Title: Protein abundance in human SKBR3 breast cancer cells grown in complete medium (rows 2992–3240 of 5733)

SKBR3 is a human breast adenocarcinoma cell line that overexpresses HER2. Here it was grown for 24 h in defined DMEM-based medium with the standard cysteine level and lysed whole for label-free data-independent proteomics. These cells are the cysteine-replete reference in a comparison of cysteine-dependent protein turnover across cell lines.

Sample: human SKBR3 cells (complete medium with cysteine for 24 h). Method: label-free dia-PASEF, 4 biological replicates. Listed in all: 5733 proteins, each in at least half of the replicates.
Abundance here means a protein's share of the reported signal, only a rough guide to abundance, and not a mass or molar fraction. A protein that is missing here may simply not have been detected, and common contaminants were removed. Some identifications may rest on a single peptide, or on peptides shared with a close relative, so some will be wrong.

Gene name	Name	Amount (ppm)	Seen in
SRCAP	Helicase SRCAP	31	4/4
NCBP1	Nuclear cap-binding protein subunit 1	31	4/4
BORCS7	BLOC-1-related complex subunit 7	31	4/4
SLC16A3	Monocarboxylate transporter 4	31	4/4
OR4K3	Olfactory receptor 4K3	31	3/4
PRR15L	Proline-rich protein 15-like protein	31	4/4
CPSF4	Cleavage and polyadenylation specificity factor subunit 4	31	4/4
COX6C	Cytochrome c oxidase subunit 6C	31	4/4
ZHX2	Zinc fingers and homeoboxes protein 2	31	4/4
PRPF31	U4/U6 small nuclear ribonucleoprotein Prp31	31	4/4
RCOR3	REST corepressor 3	31	4/4
WDR11	WD repeat-containing protein 11	31	4/4
SNX7	Sorting nexin-7	31	4/4
DCK	Deoxycytidine kinase	31	4/4
MED29	Mediator of RNA polymerase II transcription subunit 29	31	4/4
NCAPD2	Condensin complex subunit 1	31	4/4
PALS2	Protein PALS2	31	4/4
NIT1	Deaminated glutathione amidase	31	4/4
MED21	Mediator of RNA polymerase II transcription subunit 21	31	4/4
DCTN4	Dynactin subunit 4	31	4/4
KLRG2	Killer cell lectin-like receptor subfamily G member 2	31	4/4
TGIF1	Homeobox protein TGIF1	31	3/4
HPRT1	Hypoxanthine-guanine phosphoribosyltransferase	31	4/4
PPP1R11	E3 ubiquitin-protein ligase PPP1R11	31	4/4
MSTO1	Protein misato homolog 1	31	4/4
PKP4	Plakophilin-4	31	4/4
SAP130	Histone deacetylase complex subunit SAP130	31	4/4
KIAA0319L	Dyslexia-associated protein KIAA0319-like protein	31	4/4
TPBG	Trophoblast glycoprotein	31	4/4
GNL2	Nucleolar GTP-binding protein 2	31	4/4
DUSP12	Dual specificity protein phosphatase 12	31	4/4
CWC27	Spliceosome-associated protein CWC27 homolog	31	4/4
PRPS1	Ribose-phosphate pyrophosphokinase 1	31	4/4
AZGP1	Zinc-alpha-2-glycoprotein	31	4/4
DHX30	ATP-dependent RNA helicase DHX30	31	4/4
ERAL1	GTPase Era, mitochondrial	31	4/4
MTX2	Metaxin-2	31	4/4
NUP205	Nuclear pore complex protein Nup205	31	4/4
SEPHS2	Selenide, water dikinase 2	31	4/4
MRPL13	Large ribosomal subunit protein uL13m	31	4/4
SHARPIN	Sharpin	31	4/4
SIPA1L3	Signal-induced proliferation-associated 1-like protein 3	31	4/4
SHANK2	SH3 and multiple ankyrin repeat domains protein 2	31	4/4
PEX1	Peroxisomal ATPase PEX1	31	4/4
HECTD1	E3 ubiquitin-protein ligase HECTD1	31	4/4
EPN3	Epsin-3	31	4/4
NUDT1	Oxidized purine nucleoside triphosphate hydrolase	31	4/4
AAGAB	Alpha- and gamma-adaptin-binding protein p34	30	4/4
ZFP36L2	mRNA decay activator protein ZFP36L2	30	4/4
SRBD1	S1 RNA-binding domain-containing protein 1	30	4/4
M6PR	Cation-dependent mannose-6-phosphate receptor	30	4/4
KDF1	Keratinocyte differentiation factor 1	30	4/4
STT3B	Dolichyl-diphosphooligosaccharide--protein glycosyltransferase subunit STT3B	30	4/4
TMEM214	Transmembrane protein 214	30	4/4
CCDC47	PAT complex subunit CCDC47	30	4/4
ERGIC3	Endoplasmic reticulum-Golgi intermediate compartment protein 3	30	3/4
ZC3H18	Zinc finger CCCH domain-containing protein 18	30	4/4
POLR2A	DNA-directed RNA polymerase II subunit RPB1	30	4/4
GPS1	COP9 signalosome complex subunit 1	30	4/4
MED10	Mediator of RNA polymerase II transcription subunit 10	30	4/4
ODR4	Protein odr-4 homolog	30	4/4
TRMT6	tRNA (adenine(58)-N(1))-methyltransferase non-catalytic subunit TRM6	30	4/4
APIP	Methylthioribulose-1-phosphate dehydratase	30	4/4
ZFP36L1	mRNA decay activator protein ZFP36L1	30	4/4
FAM91A1	Protein FAM91A1	30	4/4
HMCES	Abasic site processing protein HMCES	30	4/4
MKKS	Alternative protein MKKS	30	4/4
NDUFAF8	NADH dehydrogenase [ubiquinone] 1 alpha subcomplex assembly factor 8	30	4/4
DAG1	Dystroglycan 1	30	4/4
ITPR3	Inositol 1,4,5-trisphosphate-gated calcium channel ITPR3	30	4/4
GNA11	Guanine nucleotide-binding protein subunit alpha-11	30	4/4
CASZ1	Zinc finger protein castor homolog 1	30	4/4
PARG	Poly(ADP-ribose) glycohydrolase	30	4/4
SFSWAP	Splicing factor, suppressor of white-apricot homolog	30	4/4
MAP2K2	Dual specificity mitogen-activated protein kinase kinase 2	30	4/4
PDE12	2',5'-phosphodiesterase 12	30	4/4
MRPL55	Large ribosomal subunit protein mL55	30	4/4
PCK2	Phosphoenolpyruvate carboxykinase [GTP], mitochondrial	30	4/4
CAMSAP2	Calmodulin-regulated spectrin-associated protein 2	30	4/4
RRN3	RNA polymerase I-specific transcription initiation factor RRN3	30	4/4
GAA	Lysosomal alpha-glucosidase	30	4/4
MRPS35	Small ribosomal subunit protein mS35	30	4/4
AKAP10	A-kinase anchor protein 10, mitochondrial	30	4/4
FABP6	Gastrotropin	30	4/4
PIP4P1	Type 1 phosphatidylinositol 4,5-bisphosphate 4-phosphatase	30	4/4
TUT7	Terminal uridylyltransferase 7	30	4/4
HNRNPLL	Heterogeneous nuclear ribonucleoprotein L-like	30	4/4
CTNNBIP1	Beta-catenin-interacting protein 1	30	4/4
NHSL1	NHS-like protein 1	30	4/4
ZSWIM8	Zinc finger SWIM domain-containing protein 8	30	3/4
GSE1	Genetic suppressor element 1	30	4/4
CERT1	Ceramide transfer protein	30	4/4
CYFIP1	Cytoplasmic FMR1-interacting protein 1	30	4/4
DMAP1	DNA methyltransferase 1-associated protein 1	30	4/4
KCMF1	E3 ubiquitin-protein ligase KCMF1	30	4/4
RELA	Transcription factor p65	30	4/4
ERGIC1	Endoplasmic reticulum-Golgi intermediate compartment protein 1	30	4/4
CRTC1	CREB-regulated transcription coactivator 1	29	4/4
SNX4	Sorting nexin-4	29	4/4
COIL	Coilin	29	4/4
UACA	Uveal autoantigen with coiled-coil domains and ankyrin repeats	29	4/4
PTPN23	Tyrosine-protein phosphatase non-receptor type 23	29	4/4
DDX19B	ATP-dependent RNA helicase DDX19B	29	4/4
CCDC59	Thyroid transcription factor 1-associated protein 26	29	4/4
ZHX1	Zinc fingers and homeoboxes protein 1	29	4/4
DESI1	Desumoylating isopeptidase 1	29	4/4
PDZD11	PDZ domain-containing protein 11	29	4/4
RBM38	RNA-binding protein 38	29	4/4
BOD1	Biorientation of chromosomes in cell division protein 1	29	4/4
EMG1	Ribosomal RNA small subunit methyltransferase NEP1	29	4/4
UBL7	Ubiquitin-like protein 7	29	4/4
UCK2	Uridine-cytidine kinase 2	29	4/4
METTL2A	tRNA N(3)-cytidine methyltransferase METTL2A	29	4/4
SIRT1	NAD-dependent protein deacetylase sirtuin-1	29	4/4
CD58	Lymphocyte function-associated antigen 3	29	4/4
KAZN	Kazrin	29	4/4
ELF1	ETS-related transcription factor Elf-1	29	4/4
STAU2	Double-stranded RNA-binding protein Staufen homolog 2	29	4/4
TC2N	Tandem C2 domains nuclear protein	29	4/4
KLC2	Kinesin light chain 2	29	4/4
DNLZ	DNL-type zinc finger protein	29	4/4
SPEN	Msx2-interacting protein	29	4/4
FN3KRP	Ketosamine-3-kinase	29	4/4
ESPN	Espin	29	4/4
TSFM	Elongation factor Ts, mitochondrial	29	4/4
STX3	Syntaxin-3	29	4/4
HTRA2	Serine protease HTRA2, mitochondrial	29	4/4
MRPS18A	Large ribosomal subunit protein mL66	29	4/4
RIOX2	Ribosomal oxygenase 2	29	3/4
WDR74	WD repeat-containing protein 74	29	4/4
SCYL2	SCY1-like protein 2	29	4/4
PDCD4	Programmed cell death protein 4	29	4/4
PSMD7	26S proteasome non-ATPase regulatory subunit 7	29	4/4
CDPF1	Cysteine-rich DPF motif domain-containing protein 1	29	4/4
SIKE1	Suppressor of IKBKE 1	29	4/4
PHACTR2	Phosphatase and actin regulator 2	29	4/4
ZC3H7A	Zinc finger CCCH domain-containing protein 7A	29	4/4
MRPL17	Large ribosomal subunit protein bL17m	29	4/4
MAP3K4	Mitogen-activated protein kinase kinase kinase 4	29	4/4
FBXO30	F-box only protein 30	29	4/4
MSX2	Homeobox protein MSX-2	29	4/4
PEX14	Peroxisomal membrane protein PEX14	29	4/4
UBE2T	Ubiquitin-conjugating enzyme E2 T	29	4/4
RREB1	Ras-responsive element-binding protein 1	29	4/4
TXLNG	Gamma-taxilin	29	4/4
RDH13	Retinol dehydrogenase 13	29	4/4
DIS3	Exosome complex exonuclease RRP44	29	4/4
ATP6AP1	V-type proton ATPase subunit S1	29	4/4
SSH3	Protein phosphatase Slingshot homolog 3	29	4/4
POLDIP2	Polymerase delta-interacting protein 2	29	4/4
TSNAX	Translin-associated protein X	29	4/4
ZNF385A	Zinc finger protein 385A	29	4/4
COLGALT1	Procollagen galactosyltransferase 1	29	4/4
ZZZ3	ZZ-type zinc finger-containing protein 3	28	4/4
CDK5RAP3	CDK5 regulatory subunit-associated protein 3	28	4/4
WDR37	WD repeat-containing protein 37	28	4/4
RPS6KA3	Ribosomal protein S6 kinase alpha-3	28	4/4
PLD3	5'-3' exonuclease PLD3	28	4/4
AP1S1	AP-1 complex subunit sigma-1A	28	4/4
THOC7	THO complex subunit 7	28	4/4
COPS8	COP9 signalosome complex subunit 8	28	4/4
LNX1	E3 ubiquitin-protein ligase LNX	28	4/4
GFUS	GDP-L-fucose synthase	28	4/4
AGL	Glycogen debranching enzyme	28	4/4
EP300	Histone acetyltransferase p300	28	4/4
NKIRAS2	NF-kappa-B inhibitor-interacting Ras-like protein 2	28	4/4
CLPP	ATP-dependent Clp protease proteolytic subunit, mitochondrial	28	4/4
EIF4ENIF1	Eukaryotic translation initiation factor 4E transporter	28	4/4
GPATCH11	G patch domain-containing protein 11	28	4/4
WDR75	WD repeat-containing protein 75	28	4/4
BBLN	Bublin coiled-coil protein	28	4/4
SCAMP1	Secretory carrier-associated membrane protein 1	28	4/4
LIAT1	Protein LIAT1	28	4/4
RABGEF1	Rab5 GDP/GTP exchange factor	28	4/4
AARS2	Alanine--tRNA ligase, mitochondrial	28	4/4
UTP23	rRNA-processing protein UTP23 homolog	28	4/4
ATXN1	Ataxin-1	28	4/4
CPSF2	Cleavage and polyadenylation specificity factor subunit 2	28	4/4
FEZ2	Fasciculation and elongation protein zeta-2	28	4/4
ARHGAP18	Rho GTPase-activating protein 18	28	4/4
FAH	Fumarylacetoacetase	28	4/4
TMEM97	Sigma intracellular receptor 2	28	4/4
CHID1	Chitinase domain-containing protein 1	28	4/4
MSH2	DNA mismatch repair protein Msh2	28	4/4
EHBP1L1	EH domain-binding protein 1-like protein 1	28	4/4
VAV2	Guanine nucleotide exchange factor VAV2	28	4/4
GPATCH8	G patch domain-containing protein 8	28	4/4
ATP5MG	ATP synthase F(0) complex subunit g, mitochondrial	28	4/4
ERCC5	DNA excision repair protein ERCC-5	28	4/4
FTH1	Ferritin heavy chain	28	4/4
CDKN2AIPNL	CDKN2AIP N-terminal-like protein	28	4/4
DDX52	Probable ATP-dependent RNA helicase DDX52	28	4/4
ACAA2	3-ketoacyl-CoA thiolase, mitochondrial	28	4/4
ASCC3	Activating signal cointegrator 1 complex subunit 3	28	4/4
RANGRF	Ran guanine nucleotide release factor	28	4/4
NAA38	N-alpha-acetyltransferase 38, NatC auxiliary subunit	28	4/4
VPS37A	Vacuolar protein sorting-associated protein 37A	28	4/4
DGKZ	Diacylglycerol kinase zeta	28	4/4
RNASEH2C	Ribonuclease H2 subunit C	28	4/4
XPO5	Exportin-5	28	4/4
NEK7	Serine/threonine-protein kinase Nek7	28	4/4
MRPL3	Large ribosomal subunit protein uL3m	28	4/4
NRGN	Neurogranin	28	4/4
CCDC9B	Coiled-coil domain-containing protein 9B	28	4/4
RETSAT	All-trans-retinol 13,14-reductase	28	4/4
TMEM126A	Transmembrane protein 126A	28	4/4
NCEH1	Neutral cholesterol ester hydrolase 1	28	4/4
MAP3K7	Mitogen-activated protein kinase kinase kinase 7	28	4/4
TLE5	TLE family member 5	28	4/4
ERI1	3'-5' exoribonuclease 1	28	3/4
PPP1R3D	Protein phosphatase 1 regulatory subunit 3D	28	4/4
CHMP1B	Charged multivesicular body protein 1b	28	3/4
NOM1	Nucleolar MIF4G domain-containing protein 1	28	4/4
PALMD	Palmdelphin	27	4/4
MUC16	Mucin-16	27	4/4
ARHGEF5	Rho guanine nucleotide exchange factor 5	27	4/4
ZNF280D	Zinc finger protein 280D	27	4/4
PKMYT1	Membrane-associated tyrosine- and threonine-specific cdc2-inhibitory kinase	27	4/4
WDR18	WD repeat-containing protein 18	27	4/4
ADPRS	ADP-ribosylhydrolase ARH3	27	4/4
FAM133B	Protein FAM133B	27	4/4
UIMC1	BRCA1-A complex subunit RAP80	27	4/4
JUNB	Transcription factor JunB	27	4/4
TBC1D10B	TBC1 domain family member 10B	27	4/4
CREBBP	CREB-binding protein	27	4/4
MRPS27	Small ribosomal subunit protein mS27	27	4/4
RHOG	Rho-related GTP-binding protein RhoG	27	4/4
PKIB	cAMP-dependent protein kinase inhibitor beta	27	4/4
BRD7	Bromodomain-containing protein 7	27	4/4
ZBTB7B	Zinc finger and BTB domain-containing protein 7B	27	4/4
FOXK2	Forkhead box protein K2	27	4/4
CABLES1	CDK5 and ABL1 enzyme substrate 1	27	4/4
ZNF579	Zinc finger protein 579	27	4/4
TM9SF3	Transmembrane 9 superfamily member 3	27	4/4
PWP1	Periodic tryptophan protein 1 homolog	27	4/4
PRC1	Protein regulator of cytokinesis 1	27	4/4
PMPCB	Mitochondrial-processing peptidase subunit beta	27	4/4
STRIP1	Striatin-interacting protein 1	27	4/4
WDR45	WD repeat domain phosphoinositide-interacting protein 4	27	4/4
PNISR	Arginine/serine-rich protein PNISR	27	4/4
TIA1	Cytotoxic granule associated RNA binding protein TIA1	27	4/4
FABP5	Fatty acid-binding protein 5	27	4/4
FBRS	Probable fibrosin-1	27	4/4
ISG20L2	Interferon-stimulated 20 kDa exonuclease-like 2	27	4/4
ACOT1	Acyl-coenzyme A thioesterase 1	27	4/4
PINX1	PIN2/TERF1-interacting telomerase inhibitor 1	27	4/4
MRPL43	Large ribosomal subunit protein mL43	27	4/4
LGALSL	Galectin-related protein	27	4/4
GNPNAT1	Glucosamine 6-phosphate N-acetyltransferase	27	4/4